## Adapter SH3BGRL (SH3BGRL) in Macaca fascicularis

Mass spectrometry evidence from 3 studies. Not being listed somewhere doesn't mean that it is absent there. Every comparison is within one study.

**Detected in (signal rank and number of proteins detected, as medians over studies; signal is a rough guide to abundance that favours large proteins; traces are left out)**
- spinal cord [rank 960 of 5200 (1 study)]
- cerebral cortex [rank 1700 of 5300 (1 study)]
- liver [rank 1600 of 4300 (1 study)]

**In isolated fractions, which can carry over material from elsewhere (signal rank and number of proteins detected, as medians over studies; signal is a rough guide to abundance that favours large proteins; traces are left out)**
- cerebral cortex, synaptosomes [rank 1500 of 7900 (1 study)]